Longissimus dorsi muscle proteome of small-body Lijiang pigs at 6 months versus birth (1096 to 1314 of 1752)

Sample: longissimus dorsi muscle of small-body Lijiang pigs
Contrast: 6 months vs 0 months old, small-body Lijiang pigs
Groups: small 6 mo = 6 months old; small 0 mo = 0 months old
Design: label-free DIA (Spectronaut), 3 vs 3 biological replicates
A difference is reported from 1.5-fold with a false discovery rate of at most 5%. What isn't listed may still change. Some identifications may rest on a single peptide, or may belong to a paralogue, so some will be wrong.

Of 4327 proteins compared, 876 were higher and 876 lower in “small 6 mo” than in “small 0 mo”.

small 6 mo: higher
DNAJC7 (DnaJ heat shock protein family (Hsp40) member C7): 2x, 3/3 agree, q=0.01; MTPN (myotrophin): 2x, 3/3 agree, q=0.01; RDH14 (retinol dehydrogenase 14): 2x, 3/3 agree, q=0.006; PAFAH1B1 (platelet activating factor acetylhydrolase 1b regulatory subunit 1): 2x, 3/3 agree, q=0.001; ENSSSCP00000031752.2: 2x, 3/3 agree, q=0.003; PSMD12 (proteasome 26S subunit, non-ATPase 12): 2x, 3/3 agree, q=0.003; MED4 (mediator complex subunit 4): 2x, 3/3 agree, q=0.01; MYL3 (myosin light chain 3): 2x, 3/3 agree, q=0.03; PGGT1B (protein geranylgeranyltransferase type I subunit beta): 2x, 3/3 agree, q=0.03; PRKCA (protein kinase C alpha): 2x, 3/3 agree, q=0.02; GPS1 (G protein pathway suppressor 1): 2x, 3/3 agree, q=0.005; AKR1B1 (aldo-keto reductase family 1 member B): 2x, 3/3 agree, q=0.006; PSMD6 (proteasome 26S subunit, non-ATPase 6): 2x, 3/3 agree, q=0.003; CNPY4 (canopy FGF signaling regulator 4): 2x, 2/2 agree, q=0.007; ENSSSCP00000045784.2: 2x, 2/2 agree, q=0.03; ENSSSCP00000053347.2: 2x, 3/3 agree, q=0.007.
RNF123 (ring finger protein 123): 2x, 3/3 agree, q=0.001; PRKAR2A (protein kinase cAMP-dependent type II regulatory subunit alpha): 2x, 3/3 agree, q=0.002; CCDC6 (coiled-coil domain containing 6): 2x, 3/3 agree, q=0.004; CUL2 (cullin 2): 2x, 3/3 agree, q=0.001; APOF: 2x, 3/3 agree, q=0.04; RGN (regucalcin): 1.9x, 3/3 agree, q=0.003; CUL5 (cullin 5): 1.9x, 3/3 agree, q=0.001; SNTB1 (syntrophin beta 1): 1.9x, 3/3 agree, q=0.004; PIR (pirin): 1.9x, 3/3 agree, q=0.02; PSMB1 (proteasome 20S subunit beta 1): 1.9x, 3/3 agree, q=0.002; RANGRF (RAN guanine nucleotide release factor): 1.9x, 3/3 agree, q=0.006; ENSSSCP00000035155.2: 1.9x, 3/3 agree, q=0.01; C5 (complement C5): 1.9x, 2/2 agree, q=0.03; PSMB4 (proteasome 20S subunit beta 4): 1.9x, 3/3 agree, q=0.001; HRC (histidine rich calcium binding protein): 1.9x, 3/3 agree, q=0.01; MAOB (monoamine oxidase B): 1.9x, 3/3 agree, q=0.009.
SELENOO (selenoprotein O): 1.9x, 3/3 agree, q=0.004; ENSSSCP00000002691.4: 1.9x, 3/3 agree, q=0.002; UBA3 (ubiquitin like modifier activating enzyme 3): 1.9x, 3/3 agree, q=0.002; NFATC3 (nuclear factor of activated T cells 3): 1.9x, 3/3 agree, q=0.02; MAPK9 (mitogen-activated protein kinase 9): 1.9x, 3/3 agree, q=0.005; CC2D1A (coiled-coil and C2 domain containing 1A): 1.9x, 3/3 agree, q=0.006; SRA1 (steroid receptor RNA activator 1): 1.9x, 3/3 agree, q=0.03; PLEKHF1 (pleckstrin homology and FYVE domain containing 1): 1.9x, 3/3 agree, q=0.03; TES (Testin): 1.9x, 2/2 agree, q=0.02; BTK (Bruton tyrosine kinase): 1.9x, 3/3 agree, q=0.05; PITHD1 (PITH domain containing 1): 1.9x, 3/3 agree, q=0.009; ACOT8 (acyl-CoA thioesterase 8): 1.9x, 3/3 agree, q=0.02; MYOT (myotilin): 1.9x, 3/3 agree, q=0.002; CTDNEP1 (CTD nuclear envelope phosphatase 1): 1.9x, 3/3 agree, q=0.006; UFM1 (ubiquitin fold modifier 1): 1.9x, 3/3 agree, q=0.004; MAP2K1 (mitogen-activated protein kinase kinase 1): 1.9x, 3/3 agree, q=0.003.
ARPP19 (cAMP-regulated phosphoprotein 19): 1.9x, 3/3 agree, q=0.009; RAPGEF1 (Rap guanine nucleotide exchange factor 1): 1.9x, 3/3 agree, q=0.04; SYPL2 (synaptophysin like 2): 1.9x, 3/3 agree, q=0.005; C10orf71 (chromosome 10 open reading frame 71): 1.9x, 3/3 agree, q=0.03; ENSSSCP00000051507.2 (synemin): 1.9x, 3/3 agree, q=0.005; KIAA0513: 1.9x, 3/3 agree, q=0.01; SEPSECS (Sep (O-phosphoserine) tRNA:Sec (selenocysteine) tRNA synthase): 1.9x, 3/3 agree, q=0.03; UBAC1 (UBA domain containing 1): 1.9x, 3/3 agree, q=0.001; C15orf40 (chromosome 7 C15orf40 homolog): 1.9x, 3/3 agree, q=0.009; EPB41 (erythrocyte membrane protein band 4.1): 1.9x, 3/3 agree, q=0.004; SH2D3C (SH2 domain containing 3C): 1.9x, 3/3 agree, q=0.01; ENSSSCP00000051629.2: 1.9x, 3/3 agree, q=0.002; UFSP2 (UFM1 specific peptidase 2): 1.9x, 3/3 agree, q=0.004; GET3 (guided entry of tail-anchored proteins factor 3, ATPase): 1.9x, 3/3 agree, q=0.005; ENSSSCP00000019598.2: 1.9x, 3/3 agree, q=0.002; DTD1 (D-aminoacyl-tRNA deacylase 1): 1.9x, 3/3 agree, q=0.01.
FHL3 (four and a half LIM domains 3): 1.9x, 3/3 agree, q=0.004; TMEM186 (transmembrane protein 186): 1.9x, 3/3 agree, q=0.02; CAMK2A (calcium/calmodulin dependent protein kinase II alpha): 1.9x, 3/3 agree, q=0.002; PIK3R1 (phosphoinositide-3-kinase regulatory subunit 1): 1.9x, 3/3 agree, q=0.009; CCS (copper chaperone for superoxide dismutase): 1.9x, 3/3 agree, q=0.003; EIF4E (eukaryotic translation initiation factor 4E): 1.9x, 3/3 agree, q=0.002; ENSSSCP00000055026.2: 1.9x, 3/3 agree, q=0.01; VAPA (VAMP associated protein A): 1.9x, 3/3 agree, q=0.001; STK25 (serine/threonine kinase 25): 1.9x, 2/2 agree, q=0.03; ENSSSCP00000002692.3: 1.9x, 3/3 agree, q=0.002; ENSSSCP00000031940.3: 1.9x, 3/3 agree, q=0.03; TERB1 (telomere repeat binding bouquet formation protein 1): 1.9x, 3/3 agree, q=0.003; MCCC1 (methylcrotonyl-CoA carboxylase subunit 1): 1.9x, 3/3 agree, q=0.002; SRL (sarcalumenin): 1.9x, 3/3 agree, q=0.002; ENSSSCP00000031159.2: 1.9x, 3/3 agree, q=0.04; ENSSSCP00000018977.2 (proteasome 20S subunit beta 6): 1.9x, 3/3 agree, q=0.004.
LANCL2 (LanC like 2): 1.9x, 3/3 agree, q=0.007; ERAP1 (endoplasmic reticulum aminopeptidase 1): 1.9x, 3/3 agree, q=0.02; ENSSSCP00000046445.2: 1.8x, 3/3 agree, q=0.003; NUDT14 (nudix hydrolase 14): 1.8x, 3/3 agree, q=0.02; PSMA1 (proteasome 20S subunit alpha 1): 1.8x, 3/3 agree, q=0.005; PEX5 (peroxisomal biosis factor 5): 1.8x, 3/3 agree, q=0.02; CHKB (choline kinase beta): 1.8x, 3/3 agree, q=0.009; PTP4A2 (protein tyrosine phosphatase 4A2): 1.8x, 3/3 agree, q=0.01; PSMD8 (proteasome 26S subunit, non-ATPase 8): 1.8x, 3/3 agree, q=0.01; LYPLA2 (lysophospholipase 2): 1.8x, 3/3 agree, q=0.005; PRDX4 (peroxiredoxin 4): 1.8x, 3/3 agree, q=0.006; PSMA3 (proteasome 20S subunit alpha 3): 1.8x, 3/3 agree, q=0.003; TRAPPC6B (trafficking protein particle complex subunit 6B): 1.8x, 3/3 agree, q=0.004; ENSSSCP00000056197.1 (alpha-2-glycoprotein 1, zinc-binding): 1.8x, 3/3 agree, q=0.04; ALDH9A1 (4-trimethylaminobutyraldehyde dehydrogenase): 1.8x, 3/3 agree, q=0.002; KPNA5 (karyopherin subunit alpha 5): 1.8x, 3/3 agree, q=0.03.
SYNE2 (spectrin repeat containing nuclear envelope protein 2): 1.8x, 3/3 agree, q=0.006; PIAS2 (protein inhibitor of activated STAT 2): 1.8x, 3/3 agree, q=0.005; DCTN3 (Dynactin subunit 3): 1.8x, 3/3 agree, q=0.003; PSMB3 (proteasome 20S subunit beta 3): 1.8x, 3/3 agree, q=0.004; PRMT5 (protein arginine methyltransferase 5): 1.8x, 3/3 agree, q=0.001; PAXIP1 (PAX interacting protein 1): 1.8x, 2/2 agree, q=0.03; EEF1AKMT1 (EEF1A lysine methyltransferase 1): 1.8x, 3/3 agree, q=0.006; RPS27A (ribosomal protein S27a): 1.8x, 3/3 agree, q=0.002; HSD17B11 (hydroxysteroid 17-beta dehydrogenase 11): 1.8x, 3/3 agree, q=0.02; EIF1AX (eukaryotic translation initiation factor 1A X-linked): 1.8x, 3/3 agree, q=0.04; KYAT3 (kynurenine aminotransferase 3): 1.8x, 3/3 agree, q=0.002; UNC45B (unc-45 myosin chaperone B): 1.8x, 3/3 agree, q=0.006; MDH1 (Malate dehydrogenase, cytoplasmic): 1.8x, 3/3 agree, q=0.008.

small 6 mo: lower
TJP1 (tight junction protein 1): 1.8x, 3/3 agree, q=0.03; SUPV3L1 (Suv3 like RNA helicase): 1.8x, 3/3 agree, q=0.02; TIMM21 (translocase of inner mitochondrial membrane 21): 1.8x, 3/3 agree, q=0.007; GSTK1 (glutathione S-transferase kappa 1): 1.8x, 3/3 agree, q=0.007; ISCA2 (iron-sulfur cluster assembly 2): 1.8x, 3/3 agree, q=0.02; HADHA (Trifunctional enzyme subunit alpha, mitochondrial): 1.8x, 3/3 agree, q=0.008; RBM12 (RNA binding motif protein 12): 1.8x, 3/3 agree, q=0.005; NSUN2 (NOP2/Sun RNA methyltransferase 2): 1.8x, 3/3 agree, q=0.002; PAFAH1B2 (platelet activating factor acetylhydrolase 1b catalytic subunit 2): 1.8x, 3/3 agree, q=0.002; PRPF4 (pre-mRNA processing factor 4): 1.8x, 2/2 agree, q=0.02; TMOD3 (tropomodulin 3): 1.8x, 3/3 agree, q=0.02; SEPTIN11 (septin 11): 1.8x, 3/3 agree, q=0.002; ACTR2 (actin related protein 2): 1.8x, 3/3 agree, q=0.008; ENSSSCP00000006990.4 (tropomyosin 3): 1.8x, 3/3 agree, q=0.03; SRI (sorcin): 1.8x, 3/3 agree, q=0.003; PNPT1 (polyribonucleotide nucleotidyltransferase 1): 1.8x, 3/3 agree, q=0.004; NUMA1 (nuclear mitotic apparatus protein 1): 1.8x, 3/3 agree, q=0.003; SDHC (Succinate dehydrogenase cytochrome b560 subunit, mitochondrial): 1.8x, 3/3 agree, q=0.002; CAV1 (caveolin 1): 1.8x, 3/3 agree, q=0.01; SLC25A11 (solute carrier family 25 member 11): 1.8x, 3/3 agree, q=0.003; CRK (CRK proto-oncogene, adaptor protein): 1.8x, 3/3 agree, q=0.003; GPX8 (glutathione peroxidase 8 (putative)): 1.8x, 3/3 agree, q=0.01; LSM2 (LSM2 homolog, U6 small nuclear RNA and mRNA degradation associated): 1.8x, 3/3 agree, q=0.02; ACSL1 (acyl-CoA synthetase long chain family member 1): 1.8x, 3/3 agree, q=0.002; SFPQ (splicing factor proline and glutamine rich): 1.8x, 3/3 agree, q=0.005; DCPS (m7GpppX diphosphatase): 1.8x, 3/3 agree, q=0.002; CLUH (clustered mitochondria homolog): 1.8x, 3/3 agree, q=0.003; IRF3 (interferon regulatory factor 3): 1.8x, 3/3 agree, q=0.03; LRRC59 (leucine rich repeat containing 59): 1.8x, 3/3 agree, q=0.01; ENSSSCP00000050393.2: 1.8x, 3/3 agree, q=0.002.
TRAP1 (TNF receptor associated protein 1): 1.8x, 3/3 agree, q=0.002; DDX21 (DExD-box helicase 21): 1.8x, 3/3 agree, q=0.007; SYMPK (symplekin scaffold protein): 1.8x, 2/2 agree, q=0.02; MRPS7 (mitochondrial ribosomal protein S7): 1.8x, 3/3 agree, q=0.02; TKT (transketolase): 1.8x, 3/3 agree, q=0.006; PPP1R14B (protein phosphatase 1 regulatory inhibitor subunit 14B): 1.8x, 3/3 agree, q=0.04; SRSF4 (serine and arginine rich splicing factor 4): 1.8x, 3/3 agree, q=0.005; ENSSSCP00000013044.3 (monoamine oxidase A): 1.8x, 3/3 agree, q=0.03; LRRC47 (leucine rich repeat containing 47): 1.8x, 3/3 agree, q=0.01; TSN (translin): 1.8x, 3/3 agree, q=0.005; ENSSSCP00000048536.2 (syndecan 4): 1.8x, 2/2 agree, q=0.03; LAMB1 (laminin subunit beta 1): 1.8x, 3/3 agree, q=0.03; PSAT1 (phosphoserine aminotransferase 1): 1.8x, 3/3 agree, q=0.01; PSMD10 (proteasome 26S subunit, non-ATPase 10): 1.8x, 3/3 agree, q=0.008; GLB1 (galactosidase beta 1): 1.8x, 3/3 agree, q=0.02; NOP56 (NOP56 ribonucleoprotein): 1.8x, 3/3 agree, q=0.005; TWF2 (twinfilin actin binding protein 2): 1.8x, 3/3 agree, q=0.003; HNRNPLL (heteroous nuclear ribonucleoprotein L like): 1.8x, 3/3 agree, q=0.04; COL6A6 (collagen type VI alpha 6 chain): 1.8x, 3/3 agree, q=0.007; ENSSSCP00000056360.2: 1.8x, 3/3 agree, q=0.006; ELAC2 (elaC ribonuclease Z 2): 1.8x, 3/3 agree, q=0.01; PCCB (Propionyl-CoA carboxylase beta chain, mitochondrial): 1.8x, 3/3 agree, q=0.003; SNW1 (SNW domain containing 1): 1.8x, 3/3 agree, q=0.009; ENSSSCP00000006818.4 (transgelin 2): 1.8x, 3/3 agree, q=0.03; MAT2A (methionine adenosyltransferase 2A): 1.8x, 3/3 agree, q=0.008; CD109 (CD109 molecule): 1.8x, 3/3 agree, q=0.006; SRSF6 (serine and arginine rich splicing factor 6): 1.8x, 3/3 agree, q=0.05; TMEM43 (transmembrane protein 43): 1.8x, 3/3 agree, q=0.004; DRAP1 (DR1 associated protein 1): 1.8x, 3/3 agree, q=0.004; RHEB (Ras homolog, mTORC1 binding): 1.8x, 3/3 agree, q=0.003.
ENSSSCP00000047792.1 (splicing factor 3b subunit 1): 1.8x, 3/3 agree, q=0.003; ENSSSCP00000064207.1: 1.8x, 3/3 agree, q=0.01; PRPF19 (pre-mRNA processing factor 19): 1.8x, 3/3 agree, q=0.006; HNRNPA2B1 (heterogeneous nuclear ribonucleoprotein A2/B1): 1.8x, 3/3 agree, q=0.007; WTAP (WT1 associated protein): 1.8x, 2/2 agree, q=0.03; PRPF8 (pre-mRNA processing factor 8): 1.8x, 3/3 agree, q=0.007; NFIA (nuclear factor I A): 1.8x, 3/3 agree, q=0.004; ISLR (immunoglobulin superfamily containing leucine rich repeat): 1.8x, 3/3 agree, q=0.02; IQGAP1 (IQ motif containing GTPase activating protein 1): 1.8x, 3/3 agree, q=0.005; PACSIN2 (protein kinase C and casein kinase substrate in neurons 2): 1.8x, 3/3 agree, q=0.01; MZT1 (mitotic spindle organizing protein 1): 1.8x, 3/3 agree, q=0.03; BCAS2 (BCAS2 pre-mRNA processing factor): 1.7x, 3/3 agree, q=0.01; HNRNPH2 (heterogeneous nuclear ribonucleoprotein H2): 1.7x, 3/3 agree, q=0.02; COQ7 (coenzyme Q7, hydroxylase): 1.7x, 3/3 agree, q=0.002; SMDT1 (single-pass membrane protein with aspartate rich tail 1): 1.7x, 3/3 agree, q=0.04; SSPN (sarcospan): 1.7x, 3/3 agree, q=0.005; MVP (major vault protein): 1.7x, 3/3 agree, q=0.02; KRAS (KRAS proto-onco, GTPase): 1.7x, 3/3 agree, q=0.01; ENAH (ENAH actin regulator): 1.7x, 3/3 agree, q=0.02; NCOA5 (nuclear receptor coactivator 5): 1.7x, 3/3 agree, q=0.01; DNAJC30 (DnaJ heat shock protein family (Hsp40) member C30): 1.7x, 3/3 agree, q=0.01; ENSSSCP00000078835.1: 1.7x, 3/3 agree, q=0.008; SARNP (SAP domain containing ribonucleoprotein): 1.7x, 3/3 agree, q=0.04; IDH2 (isocitrate dehydrogenase (NADP(+)) 2): 1.7x, 3/3 agree, q=0.003; ENSSSCP00000043187.2 (four and a half LIM domains 2): 1.7x, 3/3 agree, q=0.04; ENSSSCP00000050515.1: 1.7x, 3/3 agree, q=0.02; ALDH6A1 (aldehyde dehydrogenase 6 family member A1): 1.7x, 3/3 agree, q=0.006; COG3 (component of oligomeric golgi complex 3): 1.7x, 3/3 agree, q=0.02; NDUFC2 (NADH:ubiquinone oxidoreductase subunit C2): 1.7x, 3/3 agree, q=0.004; HNRNPUL1 (heteroous nuclear ribonucleoprotein U like 1): 1.7x, 3/3 agree, q=0.008.
MT-ATP8 (ATP synthase F(0) complex subunit 8): 1.7x, 3/3 agree, q=0.004; TMX1 (thioredoxin related transmembrane protein 1): 1.7x, 3/3 agree, q=0.005; PARP1 (poly(ADP-ribose) polymerase 1): 1.7x, 3/3 agree, q=0.02; SLC25A6 (solute carrier family 25 member 6): 1.7x, 3/3 agree, q=0.003; TSC2 (TSC complex subunit 2): 1.7x, 3/3 agree, q=0.02; ENSSSCP00000005817.4: 1.7x, 3/3 agree, q=0.01; PRKAG2 (protein kinase AMP-activated non-catalytic subunit gamma 2): 1.7x, 3/3 agree, q=0.03; LASP1 (LIM and SH3 protein 1): 1.7x, 3/3 agree, q=0.02; LAMC1 (laminin subunit gamma 1): 1.7x, 3/3 agree, q=0.03; MFAP5 (microfibril associated protein 5): 1.7x, 3/3 agree, q=0.01; ADGRE5 (adhesion G protein-coupled receptor E5): 1.7x, 3/3 agree, q=0.03; GNA11 (G protein subunit alpha 11): 1.7x, 3/3 agree, q=0.01; CBX1 (chromobox 1): 1.7x, 3/3 agree, q=0.008; BCKDK (branched chain keto acid dehydrogenase kinase): 1.7x, 3/3 agree, q=0.02; KIF13B (kinesin family member 13B): 1.7x, 3/3 agree, q=0.02; RO60 (Ro60, Y RNA binding protein): 1.7x, 3/3 agree, q=0.01; BPHL (biphenyl hydrolase like): 1.7x, 3/3 agree, q=0.008; HDDC2 (HD domain containing 2): 1.7x, 3/3 agree, q=0.03; CTNND1 (catenin delta 1): 1.7x, 3/3 agree, q=0.03; SNRPC (small nuclear ribonucleoprotein polypeptide C): 1.7x, 3/3 agree, q=0.04.